Cyp2d10 (Cytochrome P450 2D10), Rattus norvegicus [P12939]

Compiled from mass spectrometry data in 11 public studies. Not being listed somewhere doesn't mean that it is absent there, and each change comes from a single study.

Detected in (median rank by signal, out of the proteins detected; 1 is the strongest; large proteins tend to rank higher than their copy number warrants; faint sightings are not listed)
  liver microtissues; no. 120 of 880 (1 study)
  primary hepatocytes; no. 360 of 2200 (1 study)
  liver; no. 610 of 2600 (9 studies, middle half 220 to 940)

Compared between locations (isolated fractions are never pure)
  Rattus norvegicus | liver vs brain | quantified only in liver (n=8, technical repeats)
  Rattus norvegicus | testis vs liver, both fresh frozen | quantified only in liver frozen (n=4)